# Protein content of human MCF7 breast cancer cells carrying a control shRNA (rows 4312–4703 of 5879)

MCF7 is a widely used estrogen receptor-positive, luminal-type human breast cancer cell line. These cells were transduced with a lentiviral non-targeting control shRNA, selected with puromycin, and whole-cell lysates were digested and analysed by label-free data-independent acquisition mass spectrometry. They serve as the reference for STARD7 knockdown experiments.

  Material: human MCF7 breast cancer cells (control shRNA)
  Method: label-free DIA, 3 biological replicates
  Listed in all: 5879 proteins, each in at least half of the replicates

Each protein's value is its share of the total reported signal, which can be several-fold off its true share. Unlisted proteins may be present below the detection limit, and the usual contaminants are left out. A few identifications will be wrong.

4312. GOLM1 | 12 ppm
4313. PDCD2 | 12 ppm
4314. AKAP10 | 12 ppm
4315. PIK3R4 | 12 ppm
4316. SIVA1 | 12 ppm
4317. DOHH | 12 ppm
4318. ZNHIT3 | 12 ppm
4319. LIN9 | 12 ppm
4320. WNK2 | 12 ppm
4321. RASGRP1 | 12 ppm
4322. TMEM201 | 12 ppm
4323. TOP3B | 12 ppm
4324. MFN2 | 12 ppm
4325. CCNB1 | 12 ppm
4326. RHOB | 12 ppm
4327. PATZ1 | 12 ppm
4328. INTS2 | 12 ppm
4329. DENND10P1/DENND10 | 12 ppm
4330. HERC2 | 12 ppm
4331. C2CD2L | 12 ppm
4332. TRAPPC12 | 12 ppm
4333. NTHL1 | 12 ppm
4334. MICOS10 | 12 ppm
4335. CALCOCO2 | 11 ppm
4336. TBC1D24 | 11 ppm
4337. RCL1 | 11 ppm
4338. CENPT | 11 ppm
4339. TRAPPC4 | 11 ppm
4340. RBPMS | 11 ppm
4341. DNAJC10 | 11 ppm
4342. BOLA3 | 11 ppm
4343. DHX57 | 11 ppm
4344. DDA1 | 11 ppm
4345. FGFR1OP2 | 11 ppm
4346. KIAA1217 | 11 ppm
4347. TTC17 | 11 ppm
4348. COG7 | 11 ppm
4349. PXDN | 11 ppm
4350. ZMIZ1 | 11 ppm
4351. XIAP | 11 ppm
4352. PEA15 | 11 ppm
4353. ESS2 | 11 ppm
4354. DUS3L | 11 ppm
4355. UNC119 | 11 ppm
4356. NECAP2 | 11 ppm
4357. TRAPPC8 | 11 ppm
4358. KYAT3 | 11 ppm
4359. ACYP1 | 11 ppm
4360. SPAST | 11 ppm
4361. ST3GAL1 | 11 ppm
4362. GNB1L | 11 ppm
4363. R3HDM1 | 11 ppm
4364. MED14 | 11 ppm
4365. ZHX3 | 11 ppm
4366. HAUS8 | 11 ppm
4367. QTRT2 | 11 ppm
4368. PDE8A | 11 ppm
4369. PRPSAP2 | 11 ppm
4370. DMD | 11 ppm
4371. SFXN2 | 11 ppm
4372. BMI1 | 11 ppm
4373. TCF20 | 11 ppm
4374. HSPA13 | 11 ppm
4375. DENND6A | 11 ppm
4376. CASKIN2 | 11 ppm
4377. COA5 | 11 ppm
4378. GREB1 | 11 ppm
4379. UBXN6 | 11 ppm
4380. GLRX2 | 11 ppm
4381. TRAPPC5 | 11 ppm
4382. EXOSC3 | 11 ppm
4383. TSN | 11 ppm
4384. RHBDD3 | 11 ppm
4385. MAP4K5 | 11 ppm
4386. MINK1 | 11 ppm
4387. TMED2 | 11 ppm
4388. PLOD1 | 11 ppm
4389. RECQL | 11 ppm
4390. NOL3 | 11 ppm
4391. RAB22A | 11 ppm
4392. RAI14 | 11 ppm
4393. CDK17 | 11 ppm
4394. INTS10 | 11 ppm
4395. SIKE1 | 11 ppm
4396. ISCA1 | 11 ppm
4397. UROD | 11 ppm
4398. ERCC6 | 11 ppm
4399. EPN1 | 11 ppm
4400. SHROOM2 | 11 ppm
4401. WASHC2A | 11 ppm
4402. NT5DC2 | 11 ppm
4403. BEND3 | 11 ppm
4404. ELF3 | 11 ppm
4405. ARHGEF17 | 11 ppm
4406. CHAF1A | 11 ppm
4407. HM13 | 11 ppm
4408. MPDZ | 11 ppm
4409. TAF1 | 11 ppm
4410. TEX10 | 11 ppm
4411. ZNF281 | 11 ppm
4412. ENAH | 11 ppm
4413. ODF2 | 11 ppm
4414. VAC14 | 11 ppm
4415. SWAP70 | 11 ppm
4416. EPHA2 | 11 ppm
4417. MCM10 | 11 ppm
4418. RAB12 | 11 ppm
4419. RTCA | 11 ppm
4420. OARD1 | 11 ppm
4421. APOOL | 11 ppm
4422. HEATR3 | 11 ppm
4423. GALNT4 | 11 ppm
4424. FBXL18 | 11 ppm
4425. CBL | 11 ppm
4426. DAPK3 | 11 ppm
4427. CCDC120 | 11 ppm
4428. SMARCA2 | 11 ppm
4429. YTHDF3 | 11 ppm
4430. GRK6 | 11 ppm
4431. HNMT | 11 ppm
4432. VPS41 | 11 ppm
4433. NGRN | 11 ppm
4434. WDR4 | 10 ppm
4435. EEFSEC | 10 ppm
4436. AVEN | 10 ppm
4437. THAP12 | 10 ppm
4438. NMNAT1 | 10 ppm
4439. PEX3 | 10 ppm
4440. FOSL2 | 10 ppm
4441. LRIF1 | 10 ppm
4442. PET100 | 10 ppm
4443. PARP2 | 10 ppm
4444. ERBB3 | 10 ppm
4445. MIGA2 | 10 ppm
4446. INTS6 | 10 ppm
4447. COG3 | 10 ppm
4448. F8 | 10 ppm
4449. ZBTB11 | 10 ppm
4450. LACTB2 | 10 ppm
4451. MAGI3 | 10 ppm
4452. ACSF3 | 10 ppm
4453. DKK1 | 10 ppm
4454. MID1IP1 | 10 ppm
4455. ARMT1 | 10 ppm
4456. PDXP | 10 ppm
4457. BAG5 | 10 ppm
4458. CAB39 | 10 ppm
4459. ULBP2 | 10 ppm
4460. PIGS | 10 ppm
4461. CHST14 | 10 ppm
4462. RXRA | 10 ppm
4463. BROX | 10 ppm
4464. ZNF384 | 10 ppm
4465. CIZ1 | 10 ppm
4466. COMMD8 | 10 ppm
4467. EFR3A | 10 ppm
4468. CHTF18 | 10 ppm
4469. TOP3A | 10 ppm
4470. WDR26 | 10 ppm
4471. UHRF2 | 10 ppm
4472. KAT5 | 10 ppm
4473. SH2D3A | 10 ppm
4474. SCYL2 | 10 ppm
4475. SAMD4B | 10 ppm
4476. CNOT7 | 10 ppm
4477. SCFD2 | 10 ppm
4478. CYTH2 | 10 ppm
4479. QRICH1 | 10 ppm
4480. CWC22 | 10 ppm
4481. MED26 | 10 ppm
4482. LCOR | 10 ppm
4483. EEIG1 | 10 ppm
4484. RBSN | 10 ppm
4485. TACC3 | 10 ppm
4486. WDR48 | 10 ppm
4487. MPP7 | 10 ppm
4488. Mgu | 10 ppm
4489. CNNM4 | 10 ppm
4490. TRAPPC13 | 10 ppm
4491. NT5E | 10 ppm
4492. SGSM3 | 10 ppm
4493. SRA1 | 10 ppm
4494. TTF2 | 10 ppm
4495. C2CD5 | 10 ppm
4496. GBE1 | 10 ppm
4497. MRPL48 | 10 ppm
4498. CHAF1B | 10 ppm
4499. GALNS | 10 ppm
4500. UFSP2 | 10 ppm
4501. ANKRD27 | 10 ppm
4502. PYGL | 10 ppm
4503. GPRIN1 | 10 ppm
4504. EPN3 | 10 ppm
4505. BIRC6 | 10 ppm
4506. MOSPD2 | 10 ppm
4507. VCF1 | 10 ppm
4508. PPP1R2 | 10 ppm
4509. SHH | 10 ppm
4510. UBN2 | 10 ppm
4511. NR2F1 | 10 ppm
4512. ZNF627 | 10 ppm
4513. RPP30 | 10 ppm
4514. DMXL2 | 9.9 ppm
4515. FBXW11 | 9.9 ppm
4516. ARHGEF12 | 9.9 ppm
4517. IFRD1 | 9.9 ppm
4518. ZNG1A | 9.9 ppm
4519. KXD1 | 9.9 ppm
4520. WARS2 | 9.9 ppm
4521. GDAP1 | 9.9 ppm
4522. TM9SF2 | 9.9 ppm
4523. KCMF1 | 9.9 ppm
4524. NUDT12 | 9.9 ppm
4525. FBXO28 | 9.9 ppm
4526. CLEC16A | 9.9 ppm
4527. S100A9 | 9.8 ppm
4528. UIMC1 | 9.8 ppm
4529. SLC44A1 | 9.8 ppm
4530. RAB5A | 9.8 ppm
4531. KMT2C | 9.8 ppm
4532. ZW10 | 9.8 ppm
4533. ZC3H3 | 9.8 ppm
4534. VTI1A | 9.8 ppm
4535. ATP5MK | 9.8 ppm
4536. XPNPEP1 | 9.8 ppm
4537. GALNT1 | 9.8 ppm
4538. MED18 | 9.8 ppm
4539. DAD1 | 9.7 ppm
4540. KLC4 | 9.7 ppm
4541. LONRF2 | 9.7 ppm
4542. ATPAF2 | 9.7 ppm
4543. TGM2 | 9.7 ppm
4544. DNM1 | 9.7 ppm
4545. PDSS1 | 9.7 ppm
4546. POGK | 9.7 ppm
4547. ATP6V1H | 9.7 ppm
4548. CGAS | 9.7 ppm
4549. ALG13 | 9.7 ppm
4550. ABCB10 | 9.7 ppm
4551. AURKB | 9.6 ppm
4552. C1orf43 | 9.6 ppm
4553. RRM2 | 9.6 ppm
4554. CLK3 | 9.6 ppm
4555. ISG20L2 | 9.6 ppm
4556. SLC25A30 | 9.6 ppm
4557. DUS1L | 9.6 ppm
4558. AARSD1 | 9.6 ppm
4559. EDEM3 | 9.6 ppm
4560. STARD7 | 9.6 ppm
4561. PALM3 | 9.6 ppm
4562. URB2 | 9.6 ppm
4563. ANAPC5 | 9.6 ppm
4564. ADSL | 9.6 ppm
4565. GTF2B | 9.5 ppm
4566. WDR73 | 9.5 ppm
4567. TLN2 | 9.5 ppm
4568. DPY30 | 9.5 ppm
4569. DNMBP | 9.5 ppm
4570. ZFP64 | 9.5 ppm
4571. TCEA2 | 9.5 ppm
4572. EIF4A2 | 9.5 ppm
4573. TAF9B | 9.5 ppm
4574. STK38 | 9.5 ppm
4575. ISYNA1 | 9.5 ppm
4576. SURF2 | 9.5 ppm
4577. PLCB1 | 9.4 ppm
4578. RNPC3 | 9.4 ppm
4579. UBAC1 | 9.4 ppm
4580. TIMM8B | 9.4 ppm
4581. LHPP | 9.4 ppm
4582. GEMIN2 | 9.4 ppm
4583. CD99 | 9.4 ppm
4584. OGFOD3 | 9.4 ppm
4585. RHBDF2 | 9.4 ppm
4586. EXOC6 | 9.4 ppm
4587. ECHDC1 | 9.4 ppm
4588. MMAA | 9.3 ppm
4589. CCM2 | 9.3 ppm
4590. MTMR14 | 9.3 ppm
4591. PCM1 | 9.3 ppm
4592. PNPLA8 | 9.3 ppm
4593. DNMT3B | 9.3 ppm
4594. PHPT1 | 9.3 ppm
4595. ANKS1A | 9.3 ppm
4596. NSMCE1 | 9.3 ppm
4597. RIMS4 | 9.3 ppm
4598. SARAF | 9.3 ppm
4599. ARHGAP39 | 9.3 ppm
4600. FTH1 | 9.3 ppm
4601. PET117 | 9.3 ppm
4602. TOM1 | 9.3 ppm
4603. CNOT10 | 9.2 ppm
4604. ABCD1 | 9.2 ppm
4605. IFT74 | 9.2 ppm
4606. SMAP1 | 9.2 ppm
4607. YTHDC2 | 9.2 ppm
4608. TBK1 | 9.2 ppm
4609. NSL1 | 9.2 ppm
4610. PPP4C | 9.2 ppm
4611. LMBRD2 | 9.2 ppm
4612. FMC1 | 9.2 ppm
4613. MYPN | 9.2 ppm
4614. UBE2T | 9.2 ppm
4615. CCDC186 | 9.2 ppm
4616. TRIM41 | 9.2 ppm
4617. PCDHGB5 | 9.2 ppm
4618. TRABD | 9.2 ppm
4619. TBC1D1 | 9.2 ppm
4620. ATP6V0A2 | 9.1 ppm
4621. NHLRC2 | 9.1 ppm
4622. PIGX | 9.1 ppm
4623. TTN | 9.1 ppm
4624. DSCC1 | 9.1 ppm
4625. SECISBP2L | 9.1 ppm
4626. RAD51C | 9.1 ppm
4627. NRDE2 | 9.1 ppm
4628. CDK5RAP1 | 9.1 ppm
4629. SUCO | 9.1 ppm
4630. IRAK4 | 9 ppm
4631. SLC25A19 | 9 ppm
4632. SHCBP1 | 9 ppm
4633. TNRC6A | 9 ppm
4634. TNRC6B | 9 ppm
4635. USP13 | 9 ppm
4636. INTS4 | 9 ppm
4637. TRIM21 | 9 ppm
4638. SIRT5 | 9 ppm
4639. ZNF331 | 9 ppm
4640. TMEM238 | 9 ppm
4641. EIF4G3 | 9 ppm
4642. GTF2E1 | 9 ppm
4643. SPRYD3 | 9 ppm
4644. TOPORS | 9 ppm
4645. RETREG3 | 9 ppm
4646. NARS2 | 9 ppm
4647. TEAD3 | 9 ppm
4648. CAMSAP1 | 9 ppm
4649. MTSS2 | 9 ppm
4650. CENPU | 9 ppm
4651. GPC4 | 9 ppm
4652. GOLT1B | 8.9 ppm
4653. RFX1 | 8.9 ppm
4654. SYNRG | 8.9 ppm
4655. LAMB2 | 8.9 ppm
4656. UBN1 | 8.9 ppm
4657. OBSL1 | 8.9 ppm
4658. OSBPL2 | 8.9 ppm
4659. ALAD | 8.9 ppm
4660. NUDT16 | 8.9 ppm
4661. B4GALT3 | 8.9 ppm
4662. HERC1 | 8.9 ppm
4663. KAT7 | 8.9 ppm
4664. PPIL4 | 8.8 ppm
4665. ADAM17 | 8.8 ppm
4666. ADGRE5 | 8.8 ppm
4667. MAEA | 8.8 ppm
4668. MKKS | 8.8 ppm
4669. PIAS3 | 8.8 ppm
4670. TADA3 | 8.8 ppm
4671. LANCL1 | 8.8 ppm
4672. TAOK1 | 8.8 ppm
4673. NAGA | 8.8 ppm
4674. METTL16 | 8.8 ppm
4675. TBC1D9 | 8.8 ppm
4676. RALGAPA1 | 8.8 ppm
4677. RWDD1 | 8.8 ppm
4678. CNPY4 | 8.7 ppm
4679. SCAMP4 | 8.7 ppm
4680. INO80B | 8.7 ppm
4681. DTWD2 | 8.7 ppm
4682. MIOS | 8.7 ppm
4683. MAP3K11 | 8.7 ppm
4684. KDM5A | 8.7 ppm
4685. ITGB1BP1 | 8.7 ppm
4686. SYNGR2 | 8.7 ppm
4687. AP3M1 | 8.7 ppm
4688. EIF2B1 | 8.7 ppm
4689. CLCN7 | 8.7 ppm
4690. TELO2 | 8.7 ppm
4691. KLHDC4 | 8.7 ppm
4692. RAB33B | 8.7 ppm
4693. GTPBP1 | 8.7 ppm
4694. PSMB3 | 8.6 ppm
4695. TTF1 | 8.6 ppm
4696. EEIG2 | 8.6 ppm
4697. VPS25 | 8.6 ppm
4698. MAFK | 8.6 ppm
4699. COPS7A | 8.6 ppm
4700. BSDC1 | 8.6 ppm
4701. NRBF2 | 8.6 ppm
4702. PLEKHA1 | 8.6 ppm
4703. ETFRF1 | 8.6 ppm